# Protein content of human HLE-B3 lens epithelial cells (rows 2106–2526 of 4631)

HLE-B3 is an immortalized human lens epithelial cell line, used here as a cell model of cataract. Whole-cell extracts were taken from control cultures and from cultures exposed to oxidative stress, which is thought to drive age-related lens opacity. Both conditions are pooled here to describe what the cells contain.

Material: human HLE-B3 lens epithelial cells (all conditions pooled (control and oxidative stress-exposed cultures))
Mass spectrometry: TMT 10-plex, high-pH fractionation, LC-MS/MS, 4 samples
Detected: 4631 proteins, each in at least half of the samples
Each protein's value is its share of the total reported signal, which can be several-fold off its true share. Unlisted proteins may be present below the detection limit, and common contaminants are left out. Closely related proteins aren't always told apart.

Gene	Protein name	Abundance (ppm)
PYM1	Partner of Y14 and mago	80
CAMK2G	Calcium/calmodulin-dependent protein kinase type II subunit gamma	80
SDF4	45 kDa calcium-binding protein	80
NIF3L1	NIF3-like protein 1	80
AASS	Alpha-aminoadipic semialdehyde synthase, mitochondrial	80
SRSF5	Serine/arginine-rich splicing factor 5	80
GLIPR2	Golgi-associated plant pathogenesis-related protein 1	80
ANP32E	Acidic leucine-rich nuclear phosphoprotein 32 family member E	80
POLDIP3	Polymerase delta-interacting protein 3	79
BUD31	Protein BUD31 homolog	79
WAPL	Wings apart-like protein homolog	79
NT5DC1	5'-nucleotidase domain-containing protein 1	79
MAP2K2	Dual specificity mitogen-activated protein kinase kinase 2	79
SOAT1	Sterol O-acyltransferase 1	79
TBL1XR1	F-box-like/WD repeat-containing protein TBL1XR1	79
UFC1	Ubiquitin-fold modifier-conjugating enzyme 1	79
PCID2	PCI domain-containing protein 2	79
POLR2E	DNA-directed RNA polymerases I, II, and III subunit RPABC1	79
MPHOSPH10	U3 small nucleolar ribonucleoprotein protein MPP10	79
GNL3L	Guanine nucleotide-binding protein-like 3-like protein	79
DSG2	Desmoglein-2	79
SPAST	Spastin	79
AAK1	AP2-associated protein kinase 1	79
RPF2	Ribosome production factor 2 homolog	78
HELLS	Lymphoid-specific helicase	78
PHF5A	PHD finger-like domain-containing protein 5A	78
SLMAP	Sarcolemmal membrane-associated protein	78
H2AZ2/H2AZ1	Histone H2A.V	78
RFC5	Replication factor C subunit 5	78
GPALPP1	GPALPP motifs-containing protein 1	78
SMAD3	Mothers against decapentaplegic homolog 3	78
BUB1B	Mitotic checkpoint serine/threonine-protein kinase BUB1 beta	78
NUDCD1	NudC domain-containing protein 1	78
WASHC4	WASH complex subunit 4	77
SFXN3	Sideroflexin-3	77
NDE1	Nuclear distribution protein nudE homolog 1	77
PFN2	Profilin-2	77
CDC27	Cell division cycle protein 27 homolog	77
SSR1	Translocon-associated protein subunit alpha	77
DAB2	Disabled homolog 2	77
TUBGCP2	Gamma-tubulin complex component 2	77
PACS1	Phosphofurin acidic cluster sorting protein 1	77
SPATS2	Spermatogenesis-associated serine-rich protein 2	77
C17orf75	Protein Njmu-R1	77
LSS	Lanosterol synthase	77
GTF3C3	General transcription factor 3C polypeptide 3	77
SUDS3	Sin3 histone deacetylase corepressor complex component SDS3	76
EEF1B2	Elongation factor 1-beta	76
MDN1	Midasin	76
EDIL3	EGF-like repeat and discoidin I-like domain-containing protein 3	76
DNAJB14	DnaJ homolog subfamily B member 14	76
SRP19	Signal recognition particle 19 kDa protein	76
MED20	Mediator of RNA polymerase II transcription subunit 20	76
ITCH	E3 ubiquitin-protein ligase Itchy homolog	76
SKIC8	Superkiller complex protein 8	76
PURA	Transcriptional activator protein Pur-alpha	76
PSMB10	Proteasome subunit beta type-10	76
CLGN	Calmegin	76
SPTBN4	Spectrin beta chain, non-erythrocytic 4	76
LARS2	Leucine--tRNA ligase, mitochondrial	76
PVR	Poliovirus receptor	76
VAV2	Guanine nucleotide exchange factor VAV2	76
NOL11	Nucleolar protein 11	76
INTS1	Integrator complex subunit 1	76
METTL14	N(6)-adenosine-methyltransferase non-catalytic subunit METTL14	76
ARPIN	Arpin	76
MICALL1	MICAL-like protein 1	76
TRIP4	Activating signal cointegrator 1	76
PDXDC1	Pyridoxal-dependent decarboxylase domain-containing protein 1	75
SMARCAD1	SWI/SNF-related matrix-associated actin-dependent regulator of chromatin subfamily A containing DEAD/H box 1	75
GTF2B	Transcription initiation factor IIB	75
TATDN1	Deoxyribonuclease TATDN1	75
CLIP2	CAP-Gly domain-containing linker protein 2	75
CCNK	Cyclin-K	75
GAR1	H/ACA ribonucleoprotein complex subunit 1	75
RER1	Protein RER1	75
LDLR	Low-density lipoprotein receptor	75
PSMD5	26S proteasome non-ATPase regulatory subunit 5	75
PI4KA	Phosphatidylinositol 4-kinase alpha	75
UTP20	Small subunit processome component 20 homolog	75
SUN1	SUN domain-containing protein 1	75
CACNA2D1	Voltage-dependent calcium channel subunit alpha-2/delta-1	75
DTX3L	E3 ubiquitin-protein ligase DTX3L	75
VPS35	Vacuolar protein sorting-associated protein 35	75
SAMM50	Sorting and assembly machinery component 50 homolog	75
OTUD6B	Deubiquitinase OTUD6B	75
PREX1	Phosphatidylinositol 3,4,5-trisphosphate-dependent Rac exchanger 1 protein	75
AXL	Tyrosine-protein kinase receptor UFO	75
CC2D1A	Coiled-coil and C2 domain-containing protein 1A	75
LRRC57	Leucine-rich repeat-containing protein 57	74
BAG5	BAG family molecular chaperone regulator 5	74
CARM1	Histone-arginine methyltransferase CARM1	74
POLR1E	DNA-directed RNA polymerase I subunit RPA49	74
SRCAP	Helicase SRCAP	74
MRPL57	Large ribosomal subunit protein mL63	74
PPP2CB	Serine/threonine-protein phosphatase 2A catalytic subunit beta isoform	73
PTMS	Parathymosin	73
XPOT	Exportin-T	73
TMF1	TATA element modulatory factor	73
ANAPC7	Anaphase-promoting complex subunit 7	73
PDHX	Pyruvate dehydrogenase protein X component, mitochondrial	73
NUP188	Nucleoporin NUP188	73
GSK3A	Glycogen synthase kinase-3 alpha	73
ABCC4	ATP-binding cassette sub-family C member 4	73
CDK5	Cyclin-dependent kinase 5	73
STARD13	StAR-related lipid transfer protein 13	73
ALDH16A1	Aldehyde dehydrogenase family 16 member A1	73
CCDC25	Coiled-coil domain-containing protein 25	73
USE1	Vesicle transport protein USE1	73
GET4	Golgi to ER traffic protein 4 homolog	73
COPG2	Coatomer subunit gamma-2	73
CASK	Peripheral plasma membrane protein CASK	73
EP300	Histone acetyltransferase p300	73
GSR	Glutathione reductase, mitochondrial	73
SNTB2	Beta-2-syntrophin	72
NAA25	N-alpha-acetyltransferase 25, NatB auxiliary subunit	72
NDUFB9	NADH dehydrogenase [ubiquinone] 1 beta subcomplex subunit 9	72
ATXN2	Ataxin-2	72
HAT1	Histone acetyltransferase type B catalytic subunit	72
SERF2	Small EDRK-rich factor 2	72
STUB1	E3 ubiquitin-protein ligase CHIP	72
PHF2	Lysine-specific demethylase PHF2	72
IRF2BPL	Probable E3 ubiquitin-protein ligase IRF2BPL	72
PBXIP1	Pre-B-cell leukemia transcription factor-interacting protein 1	72
BIN1	Myc box-dependent-interacting protein 1	72
KIF15	Kinesin-like protein KIF15	71
PSMA5	Proteasome subunit alpha type-5	71
METTL3	N(6)-adenosine-methyltransferase catalytic subunit METTL3	71
TACC3	Transforming acidic coiled-coil-containing protein 3	71
PDCD11	Protein RRP5 homolog	71
NAGK	N-acetyl-D-glucosamine kinase	71
PDPK1	3-phosphoinositide-dependent protein kinase 1	71
RBX1	E3 ubiquitin-protein ligase RBX1	71
DCK	Deoxycytidine kinase	71
MRPS35	Small ribosomal subunit protein mS35	71
HBS1L	HBS1-like protein	71
SLC39A14	Metal cation symporter ZIP14	71
ASAP1	Arf-GAP with SH3 domain, ANK repeat and PH domain-containing protein 1	71
LSM12	Protein LSM12	71
SEC24A	Protein transport protein Sec24A	71
NDUFB4	NADH dehydrogenase [ubiquinone] 1 beta subcomplex subunit 4	70
HMGCS1	Hydroxymethylglutaryl-CoA synthase, cytoplasmic	70
EMC8	ER membrane protein complex subunit 8	70
KAT7	Histone acetyltransferase KAT7	70
ITSN1	Intersectin-1	70
TBC1D9B	TBC1 domain family member 9B	70
ANKMY2	Ankyrin repeat and MYND domain-containing protein 2	70
AGO2	Protein argonaute-2	70
MASTL	Serine/threonine-protein kinase greatwall	70
NIPSNAP3A	Protein NipSnap homolog 3A	70
SCYL1	N-terminal kinase-like protein	70
CD109	CD109 antigen	70
RBM5	RNA-binding protein 5	70
NRF1	Nuclear respiratory factor 1	69
PDLIM4	PDZ and LIM domain protein 4	69
DDX47	Probable ATP-dependent RNA helicase DDX47	69
OXR1	Oxidation resistance protein 1	69
SPAG7	Sperm-associated antigen 7	69
EXOC7	Exocyst complex component 7	69
ITGB5	Integrin beta-5	69
RMDN3	Regulator of microtubule dynamics protein 3	69
PHF6	PHD finger protein 6	69
NADK2	NAD kinase 2, mitochondrial	69
PRDX5	Peroxiredoxin-5, mitochondrial	69
UBXN1	UBX domain-containing protein 1	69
TUBB3	Tubulin beta-3 chain	69
POLR1C	DNA-directed RNA polymerases I and III subunit RPAC1	69
GALK1	Galactokinase	69
CRKL	Crk-like protein	68
TUBG1/TUBG2	Tubulin gamma-1 chain	68
MTOR	Serine/threonine-protein kinase mTOR	68
TMED8	Protein TMED8	68
CYRIB	CYFIP-related Rac1 interactor B	68
ILVBL	2-hydroxyacyl-CoA lyase 2	68
PIK3C3	Phosphatidylinositol 3-kinase catalytic subunit type 3	68
LYN	Tyrosine-protein kinase Lyn	68
HSP90AB2P	Putative heat shock protein HSP 90-beta 2	68
TRIO	Triple functional domain protein	68
PBDC1	Protein PBDC1	68
FBN1	Fibrillin-1	68
PPP6R3	Serine/threonine-protein phosphatase 6 regulatory subunit 3	68
NIP7	60S ribosome subunit biogenesis protein NIP7 homolog	67
KAT2A	Histone acetyltransferase KAT2A	67
CHD1	Chromodomain-helicase-DNA-binding protein 1	67
PON2	Serum paraoxonase/arylesterase 2	67
GNPDA1	Glucosamine-6-phosphate deaminase 1	67
SNU13	NHP2-like protein 1	67
TTC4	Tetratricopeptide repeat protein 4	67
CIRBP	Cold-inducible RNA-binding protein	67
MICU1	Calcium uptake protein 1, mitochondrial	67
FAM114A1	Protein NOXP20	67
NMI	N-myc-interactor	67
STXBP3	Syntaxin-binding protein 3	67
PTPN12	Tyrosine-protein phosphatase non-receptor type 12	67
ARF5	ADP-ribosylation factor 5	67
MPDZ	Multiple PDZ domain protein	67
BRCA1	Breast cancer type 1 susceptibility protein	67
TAP2	Antigen peptide transporter 2	67
MRPS27	Small ribosomal subunit protein mS27	66
GPX4	Phospholipid hydroperoxide glutathione peroxidase GPX4	66
CNPY2	Protein canopy homolog 2	66
LAMP2	Lysosome-associated membrane glycoprotein 2	66
MAPK9	Mitogen-activated protein kinase 9	66
HLTF	Helicase-like transcription factor	66
PGP	Glycerol-3-phosphate phosphatase	66
EMC2	ER membrane protein complex subunit 2	66
SCAMP4	Secretory carrier-associated membrane protein 4	66
PPIH	Peptidyl-prolyl cis-trans isomerase H	66
ERCC3	General transcription and DNA repair factor IIH helicase/translocase subunit XPB	66
DNTTIP1	Deoxynucleotidyltransferase terminal-interacting protein 1	66
MRPL21	Large ribosomal subunit protein bL21m	66
YEATS4	YEATS domain-containing protein 4	65
UCK2	Uridine-cytidine kinase 2	65
PELP1	Proline-, glutamic acid- and leucine-rich protein 1	65
EEFSEC	Selenocysteine-specific elongation factor	65
RAB12	Ras-related protein Rab-12	65
CLTA	Clathrin light chain A	65
SREK1	Splicing regulatory glutamine/lysine-rich protein 1	65
UPF3B	Regulator of nonsense transcripts 3B	65
HMGCL	Hydroxymethylglutaryl-CoA lyase, mitochondrial	65
PTMA	Prothymosin alpha	65
RBBP5	Retinoblastoma-binding protein 5	65
MGAT1	Alpha-1,3-mannosyl-glycoprotein 2-beta-N-acetylglucosaminyltransferase	65
STRN4	Striatin-4	65
GRWD1	Glutamate-rich WD repeat-containing protein 1	65
TTLL12	Tubulin--tyrosine ligase-like protein 12	65
GNPDA2	Glucosamine-6-phosphate deaminase 2	65
WDR36	WD repeat-containing protein 36	65
MRPL54	Large ribosomal subunit protein mL54	65
COL5A1	Collagen alpha-1(V) chain	65
SUPV3L1	ATP-dependent RNA helicase SUPV3L1, mitochondrial	65
TMEM214	Transmembrane protein 214	65
GMEB2	Glucocorticoid modulatory element-binding protein 2	64
DHRS11	Dehydrogenase/reductase SDR family member 11	64
ARMC1	Armadillo repeat-containing protein 1	64
CCDC93	Coiled-coil domain-containing protein 93	64
BRD3	Bromodomain-containing protein 3	64
ARMC6	Armadillo repeat-containing protein 6	64
URI1	Unconventional prefoldin RPB5 interactor 1	64
TNIP1	TNFAIP3-interacting protein 1	64
POLA1	DNA polymerase alpha catalytic subunit	64
ELP3	Elongator complex protein 3	64
TBCA	Tubulin-specific chaperone A	64
TAF6	Transcription initiation factor TFIID subunit 6	64
ABCD3	ATP-binding cassette sub-family D member 3	64
SKIC3	Superkiller complex protein 3	64
STK4	Serine/threonine-protein kinase 4	64
UBE2Z	Ubiquitin-conjugating enzyme E2 Z	64
HERC4	Probable E3 ubiquitin-protein ligase HERC4	64
BAIAP2L1	BAR/IMD domain-containing adapter protein 2-like 1	64
GAPVD1	GTPase-activating protein and VPS9 domain-containing protein 1	63
VPS53	Vacuolar protein sorting-associated protein 53 homolog	63
SMG8	Nonsense-mediated mRNA decay factor SMG8	63
NT5C	5'(3')-deoxyribonucleotidase, cytosolic type	63
AFG2A	ATPase family gene 2 protein homolog A	63
UBA3	NEDD8-activating enzyme E1 catalytic subunit	63
PTP4A2/PTP4A1	Protein tyrosine phosphatase type IVA 2	63
SLC25A4	ADP/ATP translocase 1	63
AIDA	Axin interactor, dorsalization-associated protein	63
CRYAB	Alpha-crystallin B chain	63
CERT1	Ceramide transfer protein	63
KDM2A	Lysine-specific demethylase 2A	63
CRTAP	Cartilage-associated protein	63
PCLAF	PCNA-associated factor	63
HMOX1	Heme oxygenase 1	63
TMA16	Translation machinery-associated protein 16	63
FAT1	Protocadherin Fat 1	63
PC	Pyruvate carboxylase, mitochondrial	62
CCNB1	G2/mitotic-specific cyclin-B1	62
PCCB	Propionyl-CoA carboxylase beta chain, mitochondrial	62
UBE2M	NEDD8-conjugating enzyme Ubc12	62
PREB	Guanine nucleotide-exchange factor SEC12	62
LEO1	RNA polymerase-associated protein LEO1	62
PRIM2	DNA primase large subunit	62
COG3	Conserved oligomeric Golgi complex subunit 3	62
JAK1	Tyrosine-protein kinase JAK1	62
LLGL1	Lethal(2) giant larvae protein homolog 1	62
ABHD10	Palmitoyl-protein thioesterase ABHD10, mitochondrial	62
FRYL	Protein furry homolog-like	62
FAM91A1	Protein FAM91A1	62
SPAG5	Sperm-associated antigen 5	62
GTF3C4	General transcription factor 3C polypeptide 4	62
SCAMP2	Secretory carrier-associated membrane protein 2	62
ADPGK	ADP-dependent glucokinase	62
BZW2	eIF5-mimic protein 1	62
PPAN	Suppressor of SWI4 1 homolog	61
TRIP11	Thyroid receptor-interacting protein 11	61
AURKA	Aurora kinase A	61
FAF1	FAS-associated factor 1	61
CWC22	Pre-mRNA-splicing factor CWC22 homolog	61
PHF10	PHD finger protein 10	61
GOPC	Golgi-associated PDZ and coiled-coil motif-containing protein	61
TBCD	Tubulin-specific chaperone D	61
FN1	Fibronectin	61
SH3BP4	SH3 domain-binding protein 4	61
TUT7	Terminal uridylyltransferase 7	61
ARFGEF1	Brefeldin A-inhibited guanine nucleotide-exchange protein 1	61
MAN2A1	Alpha-mannosidase 2	61
AKAP13	A-kinase anchor protein 13	61
MMUT	Methylmalonyl-CoA mutase, mitochondrial	61
VPS11	Vacuolar protein sorting-associated protein 11 homolog	61
FKBP11	Peptidyl-prolyl cis-trans isomerase FKBP11	61
RPS6KA1	Ribosomal protein S6 kinase alpha-1	60
EXOSC2	Exosome complex component RRP4	60
UBE2S	Ubiquitin-conjugating enzyme E2 S	60
SPECC1	Cytospin-B	60
MORC2	ATPase MORC2	60
MECP2	Methyl-CpG-binding protein 2	60
TOMM22	Mitochondrial import receptor subunit TOM22 homolog	60
IDH3G	Isocitrate dehydrogenase [NAD] subunit gamma, mitochondrial	60
ASCC3	Activating signal cointegrator 1 complex subunit 3	60
DUT	Deoxyuridine 5'-triphosphate nucleotidohydrolase, mitochondrial	60
LANCL1	Glutathione S-transferase LANCL1	60
WDR76	WD repeat-containing protein 76	60
CDCP1	CUB domain-containing protein 1	60
PDE12	2',5'-phosphodiesterase 12	60
IDE	Insulin-degrading enzyme	60
RRAGC/RRAGD	Ras-related GTP-binding protein C	60
MRPL28	Large ribosomal subunit protein bL28m	60
GOLGA5	Golgin subfamily A member 5	60
ITGA1	Integrin alpha-1	60
MED15	Mediator of RNA polymerase II transcription subunit 15	60
MIA3	Transport and Golgi organization protein 1 homolog	60
GHITM	Growth hormone-inducible transmembrane protein	59
COL4A2	Collagen alpha-2(IV) chain	59
SEC16A	Protein transport protein Sec16A	59
EIF4E2	Eukaryotic translation initiation factor 4E type 2	59
RRP7A	Ribosomal RNA-processing protein 7 homolog A	59
HDHD2	Haloacid dehalogenase-like hydrolase domain-containing protein 2	59
MON2	Protein MON2 homolog	59
DIABLO	Diablo IAP-binding mitochondrial protein	59
EMC4	ER membrane protein complex subunit 4	59
PPIL4	Peptidyl-prolyl cis-trans isomerase-like 4	59
ADK	Adenosine kinase	59
CBX8	Chromobox protein homolog 8	59
MED14	Mediator of RNA polymerase II transcription subunit 14	59
ADAM17	Disintegrin and metalloproteinase domain-containing protein 17	59
RHOG	Rho-related GTP-binding protein RhoG	59
RAB22A	Ras-related protein Rab-22A	59
EXOSC8	Exosome complex component RRP43	59
PRKAG1	5'-AMP-activated protein kinase subunit gamma-1	59
NCOR1	Nuclear receptor corepressor 1	59
ENOPH1	Enolase-phosphatase E1	59
MBTPS1	Membrane-bound transcription factor site-1 protease	59
CPSF4	Cleavage and polyadenylation specificity factor subunit 4	59
ATP2B4	Plasma membrane calcium-transporting ATPase 4	59
MNT	Max-binding protein MNT	59
ZC3HC1	Zinc finger C3HC-type protein 1	59
CHD7	Chromodomain-helicase-DNA-binding protein 7	58
FTO	Alpha-ketoglutarate-dependent dioxygenase FTO	58
ISCU	Iron-sulfur cluster assembly enzyme ISCU	58
DDX50	ATP-dependent RNA helicase DDX50	58
PRPSAP1	Phosphoribosyl pyrophosphate synthase-associated protein 1	58
SLBP	Histone RNA hairpin-binding protein	58
TADA3	Transcriptional adapter 3	58
CARS2	Probable cysteine--tRNA ligase, mitochondrial	58
RTF2	Replication termination factor 2	58
GFPT2	Glutamine--fructose-6-phosphate aminotransferase [isomerizing] 2	58
RBBP9	Serine hydrolase RBBP9	58
ANKHD1	Ankyrin repeat and KH domain-containing protein 1	58
BTF3	Transcription factor BTF3	58
NUP85	Nuclear pore complex protein Nup85	58
ATP6V1G1	V-type proton ATPase subunit G 1	58
TOMM34	Mitochondrial import receptor subunit TOM34	57
GIT2	ARF GTPase-activating protein GIT2	57
CAT	Catalase	57
ATP5MF	ATP synthase F(0) complex subunit f, mitochondrial	57
PLEKHA5	Pleckstrin homology domain-containing family A member 5	57
PTPN2	Tyrosine-protein phosphatase non-receptor type 2	57
DPF2	Zinc finger protein ubi-d4	57
LEMD2	LEM domain-containing protein 2	57
CSNK1D	Casein kinase I isoform delta	57
FTSJ3	pre-rRNA 2'-O-ribose RNA methyltransferase FTSJ3	57
FABP5	Fatty acid-binding protein 5	57
UBE2Q1	Ubiquitin-conjugating enzyme E2 Q1	57
STX4	Syntaxin-4	57
HMBS	Porphobilinogen deaminase	57
PLCB3	1-phosphatidylinositol 4,5-bisphosphate phosphodiesterase beta-3	57
GIPC1	PDZ domain-containing protein GIPC1	57
EIF4A2	Eukaryotic initiation factor 4A-II	57
EIF3M	Eukaryotic translation initiation factor 3 subunit M	57
RBM6	RNA-binding protein 6	57
SMARCB1	SWI/SNF-related matrix-associated actin-dependent regulator of chromatin subfamily B member 1	57
STAT6	Signal transducer and activator of transcription 6	57
VIRMA	Protein virilizer homolog	57
NOP10	H/ACA ribonucleoprotein complex subunit 3	57
NTPCR	Cancer-related nucleoside-triphosphatase	57
PIP5K1A	Phosphatidylinositol 4-phosphate 5-kinase type-1 alpha	57
TFB2M	Dimethyladenosine transferase 2, mitochondrial	56
SAP30BP	SAP30-binding protein	56
UBE2O	(E3-independent) E2 ubiquitin-conjugating enzyme	56
POLR3B	DNA-directed RNA polymerase III subunit RPC2	56
SGTA	Small glutamine-rich tetratricopeptide repeat-containing protein alpha	56
GATAD2A	Transcriptional repressor p66-alpha	56
UXT	Protein UXT	56
LAMC2	Laminin subunit gamma-2	56
KDM5A	Lysine-specific demethylase 5A	56
CBL	E3 ubiquitin-protein ligase CBL	56
NOL7	U3 small nucleolar RNA-associated protein NOL7	56
AP2A2	AP-2 complex subunit alpha-2	56
B3GLCT	Beta-1,3-glucosyltransferase	56
PXN	Paxillin	56
CLUH	Clustered mitochondria protein homolog	56
DDR2	Discoidin domain-containing receptor 2	56
GOLM2	Protein GOLM2	56
ACOT1/ACOT2	Acyl-coenzyme A thioesterase 1	56
CSNK2B	Casein kinase II subunit beta	56
ZNF207	BUB3-interacting and GLEBS motif-containing protein ZNF207	56
RPS4Y1	Small ribosomal subunit protein eS4, Y isoform 1	56
DAPK3/DAPK2	Death-associated protein kinase 3	56
DUSP3	Dual specificity protein phosphatase 3	56
ERLEC1	Endoplasmic reticulum lectin 1	56
DTD1	D-aminoacyl-tRNA deacylase 1	55
EPN2	Epsin-2	55
THOC2	THO complex subunit 2	55
BCKDHA	2-oxoisovalerate dehydrogenase subunit alpha, mitochondrial	55
PUM1	Pumilio homolog 1	55
MRPL43	Large ribosomal subunit protein mL43	55
PDP1	[Pyruvate dehydrogenase [acetyl-transferring]]-phosphatase 1, mitochondrial	55
GALE	UDP-glucose 4-epimerase	55
ESYT2	Extended synaptotagmin-2	55